ZEAMMB73_Zm00001d012420 Heat shock 70 kDa protein in Zea mays

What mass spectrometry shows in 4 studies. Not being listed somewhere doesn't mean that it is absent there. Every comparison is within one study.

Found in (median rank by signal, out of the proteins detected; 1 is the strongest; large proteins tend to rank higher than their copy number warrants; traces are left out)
embryo: #87 of 1700 (1 study)
callus: #180 of 1400 (1 study)
root (Zea mays with Herbaspirillum seropedicae): #230 of 1000 (1 study)
leaf: #500 of 1700 (1 study)

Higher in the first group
water stress vs well-watered, in leaves of drought-sensitive popcorn inbred line L61 (Zea mays var. everta): 1.7× (n=3)
water stress vs well-watered, in leaves of drought-tolerant popcorn inbred line L71 (Zea mays var. everta): 1.8× (n=3)

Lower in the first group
callus induced from mature embryo (one month) vs mature embryo, in callus induced in culture from mature zygotic embryos of maize Tuxpeño VS-535 vs mature zygotic embryos of maize Tuxpeño VS-535: 1.5× (n=3)

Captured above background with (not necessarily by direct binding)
FEA3-TurboID pull-down vs non-transgenic pull-down, in streptavidin pull-downs from shoot apices of maize plants treated with biotin vs streptavidin pull-downs from shoot apices of maize non-transgenic plants treated with biotin: 3.5× (n=3)
BAM1D-TurboID pull-down vs non-transgenic pull-down, in streptavidin pull-downs from shoot apices of maize plants treated with biotin vs streptavidin pull-downs from shoot apices of maize non-transgenic plants treated with biotin: 2.9× (n=3)